# Streptococcus pneumoniae strain 4496 in defined medium with glucose compared with serum

Pneumococci were grown either in serum, which mimics bloodstream conditions, or in the chemically defined medium RPMI supplemented with 0.5% glucose. Serum cultures were inoculated at a higher density and incubated for two hours. Defined-medium cultures were harvested at OD600 0.25. Whole-cell proteins were compared by label-free SWATH mass spectrometry.

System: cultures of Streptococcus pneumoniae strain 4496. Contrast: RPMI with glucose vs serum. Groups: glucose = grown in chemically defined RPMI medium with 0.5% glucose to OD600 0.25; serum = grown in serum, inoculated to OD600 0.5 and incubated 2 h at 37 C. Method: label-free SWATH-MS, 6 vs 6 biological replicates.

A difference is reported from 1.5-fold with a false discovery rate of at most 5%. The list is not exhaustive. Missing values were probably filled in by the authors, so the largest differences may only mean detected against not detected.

Of 973 proteins tested, 169 were higher and 175 lower in “glucose” than in “serum”.

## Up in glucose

| id | protein name | fold change |
| --- | --- | --- |
| WP_127820858.1 | bifunctional acetaldehyde-CoA/alcohol dehydrogenase | 9.3x |
| WP_000046031.1 | nucleotide exchange factor GrpE | 7.6x |
| WP_000775321.1 | DUF402 domain-containing protein | 7.3x |
| WP_001844574.1 | phosphoribosylaminoimidazolesuccinocarboxamide synthase | 6.8x |
| WP_127820787.1 | helicase-exonuclease AddAB subunit AddA | 6.5x |
| WP_000845290.1 | formate--tetrahydrofolate ligase | 5.9x |
| WP_000199369.1 | NADP-dependent glyceraldehyde-3-phosphate dehydrogenase | 5.7x |
| xpt | Xanthine phosphoribosyltransferase | 5.4x |
| WP_000268761.1 | 30S ribosomal protein S16 | 5.2x |
| WP_000805599.1 | 5-(carboxyamino)imidazole ribonucleotide mutase | 4.8x |
| WP_000364990.1 | YneF family protein | 4.4x |
| WP_127820819.1 | peptide ABC transporter substrate-binding protein | 4.3x |
| WP_000382308.1 | single-stranded-DNA-specific exonuclease RecJ | 4.2x |
| WP_000692438.1 | homoserine kinase | 4.2x |
| WP_000218054.1 | ketol-acid reductoisomerase | 4.2x |
| WP_000701992.1 | dUTP diphosphatase | 4x |
| trhO | tRNA uridine(34) hydroxylase | 3.9x |
| WP_000121629.1 | 4-hydroxy-tetrahydrodipicolinate synthase | 3.8x |
| WP_001096743.1 | phosphoglycerate kinase | 3.8x |
| WP_000159554.1 | ABC transporter ATP-binding protein | 3.7x |
| WP_050104093.1 | adenylosuccinate lyase | 3.7x |
| WP_000099047.1 | 5-(carboxyamino)imidazole ribonucleotide synthase | 3.7x |
| WP_001843998.1 | carbonic anhydrase | 3.6x |
| WP_000510591.1 | Asp23/Gls24 family envelope stress response protein | 3.6x |
| WP_001085675.1 | 50S ribosomal protein L1 | 3.5x |
| WP_061654268.1 | proteinase | 3.4x |
| WP_000842588.1 | peptide ABC transporter substrate-binding protein | 3.3x |
| WP_000220627.1 | amidophosphoribosyltransferase | 3.2x |
| WP_000259249.1 | glutaredoxin-like protein NrdH | 3.2x |
| purM | Phosphoribosylformylglycinamidine cyclo-ligase | 3.2x |
| WP_000653403.1 | redox-sensing transcriptional repressor Rex | 3.2x |
| WP_127820822.1 | DNA starvation/stationary phase protection protein | 3.2x |
| WP_000167081.1 | bifunctional phosphoribosylaminoimidazolecarboxamide formyltransferase/IMP cyclohydrolase | 3.2x |
| WP_127820724.1 | enoyl-CoA hydratase | 3.1x |
| WP_000794768.1 | bifunctional hydroxymethylpyrimidine kinase/phosphomethylpyrimidine kinase | 3.1x |
| WP_000689945.1 | pyridoxal 5'-phosphate synthase glutaminase subunit PdxT | 3x |
| WP_001068669.1 | 50S ribosomal protein L19 | 3x |
| WP_000152678.1 | RNA methyltransferase | 3x |
| WP_000024543.1 | 50S ribosomal protein L4 | 3x |
| WP_000895040.1 | DUF948 domain-containing protein | 2.9x |
| WP_000359036.1 | F0F1 ATP synthase subunit delta | 2.9x |
| psaA | Manganese ABC transporter substrate-binding lipoprotein PsaA | 2.9x |
| WP_000542470.1 | aspartate-semialdehyde dehydrogenase | 2.9x |
| WP_000759902.1 | ABC transporter permease | 2.8x |
| WP_000199558.1 | NADP-specific glutamate dehydrogenase | 2.8x |
| WP_001844515.1 | 3-phosphoshikimate 1-carboxyvinyltransferase | 2.7x |
| WP_127820821.1 | YvcK family protein | 2.7x |
| rpsA | Small ribosomal subunit protein bS1 | 2.7x |
| WP_000808443.1 | membrane protein | 2.7x |
| WP_000726147.1 | ABC transporter substrate-binding protein | 2.6x |
| WP_000916509.1 | 50S ribosomal protein L27 | 2.6x |
| WP_000940733.1 | GTP-sensing pleiotropic transcriptional regulator CodY | 2.6x |
| WP_000088773.1 | saccharopine dehydrogenase family protein | 2.6x |
| WP_000742233.1 | peptide ABC transporter substrate-binding protein | 2.6x |
| WP_000818207.1 | peptide-methionine (R)-S-oxide reductase | 2.6x |
| WP_127820692.1 | phosphoribosylformylglycinamidine synthase | 2.6x |
| WP_000699369.1 | pyroglutamyl-peptidase I | 2.6x |
| WP_000884249.1 | serine--tRNA ligase | 2.6x |
| WP_000268466.1 | 30S ribosomal protein S2 | 2.6x |
| WP_000204727.1 | L-lactate dehydrogenase | 2.6x |
| WP_001808720.1 | DNA-directed RNA polymerase subunit delta | 2.6x |
| glyA | Serine hydroxymethyltransferase | 2.6x |
| WP_000892185.1 | hypoxanthine phosphoribosyltransferase | 2.5x |
| WP_001151785.1 | 30S ribosomal protein S6 | 2.5x |
| WP_001142332.1 | 30S ribosomal protein S12 | 2.5x |
| WP_000034662.1 | molecular chaperone DnaK | 2.5x |
| amiF | Oligopeptide transport ATP-binding protein AmiF | 2.5x |
| SPT_2105 | N-acetyldiaminopimelate deacetylase | 2.5x |
| WP_127820791.1 | tRNA pseudouridine(55) synthase TruB | 2.4x |
| WP_000162362.1 | Cof-type HAD-IIB family hydrolase | 2.4x |
| WP_000036043.1 | manganese-dependent inorganic pyrophosphatase | 2.4x |
| WP_000159178.1 | transcription repressor NadR | 2.4x |
| WP_000075973.1 | 30S ribosomal protein S9 | 2.4x |
| WP_000127472.1 | 2,3,4,5-tetrahydropyridine-2,6-dicarboxylate N-acetyltransferase | 2.3x |
| WP_000260685.1 | type I glyceraldehyde-3-phosphate dehydrogenase | 2.3x |
| WP_001151380.1 | shikimate kinase | 2.3x |
| ilvD | Dihydroxy-acid dehydratase | 2.3x |
| WP_000354897.1 | PFL family protein | 2.3x |
| WP_001118962.1 | metallophosphoesterase | 2.3x |
| WP_001017398.1 | acetyl-CoA carboxylase carboxyl transferase subunit alpha | 2.3x |
| WP_000767762.1 | type I 3-dehydroquinate dehydratase | 2.3x |
| WP_000609607.1 | single-stranded DNA-binding protein | 2.2x |
| WP_001284639.1 | HU family DNA-binding protein | 2.2x |
| WP_001186003.1 | ABC transporter ATP-binding protein | 2.2x |
| WP_061705556.1 | phosphoribosylamine--glycine ligase | 2.2x |
| WP_050975290.1 | response regulator transcription factor | 2.2x |
| WP_001156537.1 | UDP-glucose 4-epimerase GalE | 2.2x |
| WP_001042808.1 | pyruvate kinase | 2.2x |
| WP_000158725.1 | cysteine hydrolase | 2.2x |
| WP_000160197.1 | 50S ribosomal protein L3 | 2.2x |
| WP_000946463.1 | phosphate signaling complex protein PhoU | 2.2x |
| WP_000742913.1 | ABC transporter ATP-binding protein | 2.1x |
| WP_127820851.1 | cholesterol-dependent cytolysin pneumolysin | 2.1x |
| WP_000256028.1 | thiol peroxidase | 2.1x |
| WP_000782676.1 | adaptor protein MecA | 2.1x |
| WP_000094360.1 | F0F1 ATP synthase subunit beta | 2.1x |
| WP_000022813.1 | phosphopyruvate hydratase | 2.1x |
| WP_000219939.1 | DegV family protein | 2.1x |
| WP_000286563.1 | peptidoglycan bridge formation alanyltransferase MurM | 2x |
| WP_000116169.1 | UDP-N-acetylenolpyruvoylglucosamine reductase | 2x |
| fabH | Beta-ketoacyl-[acyl-carrier-protein] synthase III | 2x |
| WP_001180421.1 | FtsX-like permease family protein | 2x |
| WP_000138517.1 | pyridoxal 5'-phosphate synthase lyase subunit PdxS | 2x |
| WP_000573197.1 |  | 2x |
| pyrH | Uridylate kinase | 2x |
| WP_127820778.1 | class 1b ribonucleoside-diphosphate reductase subunit alpha | 2x |
| WP_002655895.1 | TRZ/ATZ family protein | 2x |
| WP_000062219.1 | ABC transporter ATP-binding protein | 2x |
| WP_000565348.1 | tyrosine-protein phosphatase CpsB | 2x |
| WP_000254687.1 | glutamate-5-semialdehyde dehydrogenase | 1.9x |
| WP_001003001.1 | ribosome silencing factor | 1.9x |
| WP_000619148.1 | metal ABC transporter ATP-binding protein | 1.9x |
| guaA | GMP synthase [glutamine-hydrolyzing] | 1.9x |
| WP_001011058.1 | TIGR00159 family protein | 1.9x |
| WP_000073428.1 | IMP dehydrogenase | 1.9x |
| WP_001028801.1 | peptide chain release factor 1 | 1.9x |
| WP_000728652.1 | efflux RND transporter periplasmic adaptor subunit | 1.9x |
| WP_000357845.1 | Hsp33 family molecular chaperone HslO | 1.8x |
| WP_000649200.1 | alcohol dehydrogenase AdhP | 1.8x |
| WP_000869675.1 | aspartate kinase | 1.8x |
| WP_001846607.1 | glycosyl hydrolase family 25 | 1.8x |
| WP_000411850.1 | U32 family peptidase | 1.8x |
| WP_000245505.1 | 30S ribosomal protein S8 | 1.8x |
| WP_000025389.1 | ABC-F family ATP-binding cassette domain-containing protein | 1.8x |
| WP_000363002.1 | aminoglycoside phosphotransferase | 1.8x |
| tarI | Ribitol-5-phosphate cytidylyltransferase | 1.8x |
| WP_127820863.1 | arginine--tRNA ligase | 1.8x |
| WP_000128639.1 | phosphate ABC transporter ATP-binding protein | 1.8x |
| WP_000048055.1 | 30S ribosomal protein S21 | 1.8x |
| WP_050090360.1 | multidrug efflux ABC transporter subunit PatA | 1.7x |
| WP_000106346.1 | ATP-dependent Clp protease ATP-binding subunit ClpX | 1.7x |
| WP_000380924.1 | GTP cyclohydrolase I FolE | 1.7x |
| WP_127820818.1 | elongation factor Tu | 1.7x |
| WP_000891765.1 | amino acid ABC transporter ATP-binding protein | 1.7x |
| WP_127820704.1 | anaerobic ribonucleoside-triphosphate reductase | 1.7x |
| WP_127820702.1 | LD-carboxypeptidase | 1.7x |
| WP_127820834.1 | preprotein translocase subunit SecA | 1.7x |
| WP_000661011.1 | aminotransferase class I/II-fold pyridoxal phosphate-dependent enzyme | 1.7x |
| WP_001284128.1 | phosphopantothenoylcysteine decarboxylase | 1.7x |
| WP_127820754.1 | ABC transporter ATP-binding protein | 1.7x |
| WP_000762065.1 | DegV family protein | 1.6x |
| WP_000451369.1 | class 1b ribonucleoside-diphosphate reductase subunit beta | 1.6x |
| WP_000103697.1 | ABC transporter permease | 1.6x |
| WP_000568640.1 | elongation factor P | 1.6x |
| WP_000065990.1 | YlbF/YmcA family competence regulator | 1.6x |
| WP_078368573.1 | dihydropteroate synthase | 1.6x |
| WP_000177154.1 | threonine synthase | 1.6x |
| hisS | Histidine--tRNA ligase | 1.6x |
| trpA | Tryptophan synthase alpha chain | 1.6x |
| WP_127820817.1 | amino acid ABC transporter permease | 1.6x |
| WP_001114574.1 | DNA-formamidopyrimidine glycosylase | 1.6x |
| WP_000232209.1 | 3-deoxy-7-phosphoheptulonate synthase | 1.6x |
| WP_000587444.1 | bifunctional riboflavin kinase/FAD synthetase | 1.6x |
| WP_001140486.1 | prephenate dehydrogenase | 1.6x |
| WP_000068050.1 | F0F1 ATP synthase subunit epsilon | 1.6x |
| WP_000216382.1 | homoserine dehydrogenase | 1.6x |
| WP_000087897.1 | triose-phosphate isomerase | 1.6x |
| WP_000818760.1 | transcription elongation factor GreA | 1.6x |
| WP_000219847.1 | LemA family protein | 1.6x |
| WP_001283813.1 | ribose-phosphate diphosphokinase | 1.5x |
| WP_000090347.1 | elongation factor G | 1.5x |
| ddl | D-alanine--D-alanine ligase | 1.5x |
| WP_000889093.1 | arsenate reductase family protein | 1.5x |
| WP_000952972.1 | threonine dehydratase | 1.5x |
| WP_001287278.1 | 50S ribosomal protein L10 | 1.5x |
| WP_001130038.1 | hypothetical protein | 1.5x |
| gmk | Guanylate kinase | 1.5x |
| WP_001246755.1 | N-carbamoylputrescine amidase | 1.5x |
| WP_000533766.1 | 30S ribosomal protein S19 | 1.5x |

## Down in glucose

| id | protein name | fold change |
| --- | --- | --- |
| WP_000670830.1 | hydrolase | 12x |
| WP_000263078.1 | glycoside hydrolase family 125 protein | 9x |
| WP_000395924.1 | type 1 glycerol-3-phosphate oxidase | 8.3x |
| WP_078375446.1 | DNA repair protein RadA | 7.9x |
| WP_127820872.1 | alpha-mannosidase | 7.9x |
| WP_000679955.1 | YSIRK-type signal peptide-containing protein | 7.2x |
| WP_000285699.1 | transcription antiterminator | 6.8x |
| WP_000377893.1 | energy-coupling factor transporter transmembrane protein EcfT | 6.6x |
| WP_000590563.1 | PTS sugar transporter subunit IIB | 6.5x |
| WP_000767195.1 | DUF1827 family protein | 6.4x |
| WP_000095478.1 | extracellular solute-binding protein | 6.3x |
| WP_050204452.1 | PTS fructose transporter subunit IIC | 6.1x |
| WP_000156967.1 | PTS system mannose/fructose/N-acetylgalactosamine-transporter subunit IIB | 6x |
| WP_127820832.1 | LPXTG-anchored neuraminidase NanA | 5.9x |
| WP_000638783.1 | copper homeostasis protein CutC | 5.8x |
| WP_000616999.1 | PTS mannose/fructose/sorbose/N-acetylgalactosamine transporter subunit IIC | 5.5x |
| WP_001018251.1 | 30S ribosomal protein S15 | 5.4x |
| WP_001844485.1 | PTS sugar transporter subunit IIA | 4.7x |
| WP_061370753.1 | glycerol kinase | 4.7x |
| WP_000873994.1 | lipoate--protein ligase | 4.7x |
| SP_0092 | Carbohydrate ABC transporter substrate-binding protein | 4.7x |
| WP_016398633.1 | ROK family protein | 4.7x |
| WP_000628994.1 | ROK family transcriptional regulator | 4.6x |
| WP_000331493.1 | 50S ribosomal protein L17 | 4.5x |
| WP_000109957.1 | CsbD family protein | 4.5x |
| WP_000686956.1 | Sapep family Mn(2+)-dependent dipeptidase | 4.5x |
| WP_127820730.1 | YSIRK-type signal peptide-containing protein | 4.3x |
| WP_000206761.1 | carboxymuconolactone decarboxylase family protein | 4.3x |
| WP_000672121.1 | carbohydrate ABC transporter substrate-binding protein | 4.2x |
| gatD | Lipid II isoglutaminyl synthase (glutamine-hydrolyzing) subunit GatD | 4.1x |
| WP_001140412.1 | RidA family protein | 4.1x |
| WP_050204450.1 | 1-phosphofructokinase | 4x |
| WP_000570244.1 | DUF4649 family protein | 4x |
| WP_001152988.1 | DNA gyrase subunit A | 3.9x |
| WP_127820744.1 | DUF4982 domain-containing protein | 3.9x |
| WP_000649425.1 | galactose mutarotase | 3.9x |
| WP_000206473.1 | 6-phospho-beta-glucosidase | 3.8x |
| WP_000831375.1 | HAMP domain-containing histidine kinase | 3.8x |
| WP_000241197.1 | ROK family protein | 3.7x |
| WP_001078331.1 | PTS lactose/cellobiose transporter subunit IIA | 3.7x |
| WP_000974746.1 | superoxide dismutase | 3.7x |
| WP_127820718.1 | YSIRK-type signal peptide-containing protein | 3.6x |
| WP_000013423.1 | carbamate kinase | 3.5x |
| WP_000338716.1 | PTS galactitol transporter subunit IIC | 3.5x |
| WP_127820802.1 | ABC transporter ATP-binding protein | 3.5x |
| WP_000221752.1 | bifunctional hydroxymethylpyrimidine kinase/phosphomethylpyrimidine kinase | 3.5x |
| WP_001029637.1 | PTS cellobiose transporter subunit IIB | 3.4x |
| WP_001262221.1 | ribosome recycling factor | 3.4x |
| WP_000920643.1 | DeoR/GlpR transcriptional regulator | 3.4x |
| WP_050226379.1 | 6-phospho-beta-galactosidase | 3.4x |
| WP_001002573.1 | ABC transporter ATP-binding protein | 3.4x |
| WP_000434652.1 | thioredoxin | 3.3x |
| WP_001036443.1 | carbohydrate ABC transporter substrate-binding protein | 3.3x |
| WP_001135651.1 | N-acetylmannosamine-6-phosphate 2-epimerase | 3.3x |
| WP_000185298.1 | PTS mannose/fructose/sorbose transporter family subunit IID | 3.2x |
| WP_000903555.1 | SIS domain-containing protein | 3.2x |
| WP_000359338.1 | PTS lactose transporter subunit IIBC | 3.2x |
| WP_001156799.1 | alpha-glucosidase | 3.1x |
| WP_000033102.1 | phosphopentomutase | 3.1x |
| WP_001134457.1 | N-acetylglucosamine-6-phosphate deacetylase | 3.1x |
| WP_001826536.1 | uracil phosphoribosyltransferase | 3.1x |
| WP_001029580.1 | thioredoxin | 3.1x |
| metN | Methionine import ATP-binding protein MetN | 3.1x |
| WP_000743809.1 | polyprenyl synthetase family protein | 3.1x |
| WP_000359282.1 | NCS2 family permease | 3x |
| WP_000173353.1 | ABC transporter ATP-binding protein | 3x |
| WP_000858242.1 | siderophore ABC transporter substrate-binding protein | 3x |
| WP_000752698.1 | dihydrolipoamide acetyltransferase | 2.9x |
| WP_001268157.1 | XRE family transcriptional regulator | 2.9x |
| WP_000448724.1 | alpha-ketoacid dehydrogenase subunit beta | 2.9x |
| WP_000120709.1 | L-lactate oxidase | 2.9x |
| WP_127820805.1 | cyclically-permuted mutarotase family protein | 2.8x |
| WP_127820839.1 | replication-associated recombination protein A | 2.7x |
| WP_001174613.1 | acylphosphatase | 2.7x |
| WP_000919870.1 | D-alanyl-lipoteichoic acid biosynthesis protein DltD | 2.7x |
| WP_050207243.1 | dipeptidase PepV | 2.6x |
| WP_000251415.1 | beta-N-acetylhexosaminidase | 2.6x |
| WP_001209584.1 | glutathione-disulfide reductase | 2.6x |
| WP_000514352.1 | PTS trehalose transporter subunit IIBC | 2.6x |
| WP_000013542.1 | 50S ribosomal protein L5 | 2.6x |
| WP_000124772.1 | gamma-glutamyl-gamma-aminobutyrate hydrolase family protein | 2.5x |
| WP_000171203.1 | alpha,alpha-phosphotrehalase | 2.5x |
| WP_000105362.1 | thiamine pyrophosphate-dependent dehydrogenase E1 component subunit alpha | 2.4x |
| WP_127820833.1 | acetylxylan esterase | 2.4x |
| WP_127820695.1 | DUF4299 family protein | 2.4x |
| WP_000167765.1 | acetate kinase | 2.4x |
| WP_000278864.1 | response regulator transcription factor | 2.4x |
| WP_000787276.1 | glucose-1-phosphate adenylyltransferase | 2.4x |
| WP_050203507.1 | DUF4479 domain-containing protein | 2.4x |
| WP_000164313.1 | ROK family protein | 2.4x |
| WP_000171676.1 | GTP pyrophosphokinase family protein | 2.3x |
| WP_001229115.1 | tagatose-bisphosphate aldolase | 2.3x |
| WP_078374056.1 | glycoside hydrolase family 1 protein | 2.3x |
| WP_000849618.1 | ribonucleotide reductase assembly protein NrdI | 2.3x |
| WP_127820708.1 | LPXTG-anchored pullulanase SpuA | 2.3x |
| WP_000054799.1 | LPXTG cell wall anchor domain-containing protein | 2.3x |
| WP_127820847.1 | extracellular solute-binding protein | 2.3x |
| WP_000051195.1 | CsbD family protein | 2.3x |
| WP_127820776.1 | tagatose-6-phosphate kinase | 2.2x |
| WP_000176987.1 | UDP-glucose--hexose-1-phosphate uridylyltransferase | 2.2x |
| WP_000950144.1 | glycogen/starch/alpha-glucan family phosphorylase | 2.2x |
| WP_127820749.1 | CBS domain-containing protein | 2.2x |
| WP_000212522.1 | LacI family DNA-binding transcriptional regulator | 2.2x |
| WP_000206319.1 | TIGR01440 family protein | 2.2x |
| WP_127820804.1 | ABC transporter substrate-binding protein | 2.2x |
| WP_000068146.1 | thymidine kinase | 2.2x |
| WP_001217820.1 | glycerol dehydrogenase | 2.2x |
| WP_000904849.1 | XRE family transcriptional regulator | 2.2x |
| WP_001844844.1 | hypothetical protein | 2.1x |
| WP_000700445.1 | pneumococcal histidine triad protein PhtA | 2.1x |
| WP_000769768.1 | HAMP domain-containing histidine kinase | 2.1x |
| WP_127820748.1 | NAD(P)/FAD-dependent oxidoreductase | 2.1x |
| WP_000064115.1 | Asp23/Gls24 family envelope stress response protein | 2.1x |
| WP_000119708.1 | DUF1912 family protein | 2x |
| walK | Sensor histidine protein kinase/phosphatase WalK | 2x |
| WP_000429299.1 | ribose-5-phosphate isomerase RpiA | 2x |
| gatC | Aspartyl/glutamyl-tRNA(Asn/Gln) amidotransferase subunit C | 2x |
| pyrG | CTP synthase | 2x |
| WP_000687070.1 | glucose-1-phosphate adenylyltransferase subunit GlgD | 2x |
| WP_000649471.1 | alcohol dehydrogenase | 2x |
| WP_000429499.1 | membrane protein | 1.9x |
| WP_000186955.1 | DUF4231 domain-containing protein | 1.9x |
| WP_000209207.1 | glutamyl aminopeptidase | 1.9x |
| WP_050210508.1 | N-acetylmuramoyl-L-alanine amidase family protein | 1.9x |
| WP_000917601.1 | DeoR/GlpR transcriptional regulator | 1.9x |
| WP_000238266.1 | GntR family transcriptional regulator | 1.9x |
| WP_000584891.1 | ABC transporter ATP-binding protein | 1.9x |
| WP_001083986.1 | signal peptidase I | 1.9x |
| WP_001219122.1 | response regulator transcription factor | 1.9x |
| WP_000331928.1 | metal-sulfur cluster assembly factor | 1.9x |
| tgt | Queuine tRNA-ribosyltransferase | 1.9x |
| WP_000865708.1 | tRNA (adenosine(37)-N6)-threonylcarbamoyltransferase complex dimerization subunit type 1 TsaB | 1.9x |
| WP_001162690.1 | dihydrolipoyl dehydrogenase | 1.9x |
| WP_001211273.1 | CtsR family transcriptional regulator | 1.8x |
| WP_000521410.1 | phosphoglucosamine mutase | 1.8x |
| WP_050209603.1 | CoA-binding protein | 1.8x |
| WP_000747916.1 | AAA family ATPase | 1.8x |
| WP_010976562.1 | HPr kinase/phosphorylase | 1.8x |
| WP_000057003.1 | galactokinase | 1.8x |
| WP_000018260.1 | glucose-6-phosphate isomerase | 1.8x |
| lytA | Autolysin | 1.8x |
| WP_044793342.1 | tRNA 2-thiouridine(34) synthase MnmA | 1.8x |
| WP_001036790.1 | DNA/RNA non-specific endonuclease | 1.8x |
| WP_012386936.1 | serine protease | 1.8x |
| WP_000119153.1 | GntR family transcriptional regulator | 1.8x |
| WP_000058033.1 | ammonia-dependent NAD(+) synthetase | 1.8x |
| WP_001844622.1 | carbamoyl-phosphate synthase large subunit | 1.8x |
| WP_000029272.1 | galactose-6-phosphate isomerase subunit LacA | 1.7x |
| WP_000288232.1 | tRNA (adenosine(37)-N6)-threonylcarbamoyltransferase complex ATPase subunit type 1 TsaE | 1.7x |
| WP_000802394.1 | DNA helicase | 1.7x |
| WP_001096248.1 | DEAD/DEAH box helicase | 1.7x |
| WP_000688760.1 | alpha-xylosidase | 1.7x |
| WP_127820844.1 | ABC transporter permease/substrate-binding protein | 1.7x |
| WP_000974082.1 | PTS glucose transporter subunit IIABC | 1.7x |
| WP_000520642.1 | response regulator transcription factor | 1.7x |
| WP_000085002.1 | ribulose-phosphate 3-epimerase | 1.7x |
| WP_000268685.1 | hypothetical protein | 1.6x |
| WP_000666471.1 | pyridoxal phosphate-dependent aminotransferase | 1.6x |
| WP_000083731.1 | methylenetetrahydrofolate--tRNA-(uracil(54)-C(5))-methyltransferase (FADH(2)-oxidizing) TrmFO | 1.6x |
| WP_054377095.1 | ribose-phosphate diphosphokinase | 1.6x |
| WP_078137281.1 | tRNA dihydrouridine synthase DusB | 1.6x |
| WP_000244122.1 | oligoendopeptidase F | 1.6x |
| WP_000670163.1 | nitroreductase family protein | 1.6x |
| WP_127820757.1 | SAM-dependent DNA methyltransferase | 1.6x |
| WP_127820866.1 | NAD(P)H-dependent glycerol-3-phosphate dehydrogenase | 1.6x |
| WP_000201306.1 | ribosome biogenesis GTPase YlqF | 1.6x |
| WP_000507059.1 | IreB family regulatory phosphoprotein | 1.6x |
| WP_001294282.1 | mannose-6-phosphate isomerase, class I | 1.6x |
| WP_000054201.1 | ABC transporter ATP-binding protein | 1.6x |
| WP_000517372.1 | YtxH domain-containing protein | 1.5x |
| WP_000881171.1 | Nif3-like dinuclear metal center hexameric protein | 1.5x |
| WP_127820714.1 | PASTA domain-containing protein | 1.5x |
| WP_000777760.1 | hypothetical protein | 1.5x |
| WP_000068664.1 | 30S ribosomal protein S18 | 1.5x |
| WP_000711388.1 | class I SAM-dependent RNA methyltransferase | 1.5x |

In serum, proteins for using host-derived substrates are higher, including neuraminidase NanA, alpha-mannosidase, several sugar PTS transporters, glycerol kinase and glycerol-3-phosphate oxidase. In glucose medium, purine biosynthesis enzymes (PurC, PurE, PurK, adenylosuccinate lyase) and the bifunctional alcohol dehydrogenase AdhE are higher. Growth density and phase differ between the conditions as well as medium, and some individual ribosomal proteins move strongly in opposite directions, so those particular rows should be read with caution.